# ADCY10 Mitochondrial pyruvate carrier, Oryctolagus cuniculus

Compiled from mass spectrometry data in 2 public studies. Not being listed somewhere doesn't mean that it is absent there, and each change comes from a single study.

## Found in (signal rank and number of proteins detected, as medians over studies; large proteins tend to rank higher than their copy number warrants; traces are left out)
heart left ventricle — rank 560 of 4300 (1 study)
liver — rank 440 of 1100 (1 study)
liver (Oryctolagus cuniculus with Rabbit haemorrhagic disease virus) — rank 540 of 1200 (1 study)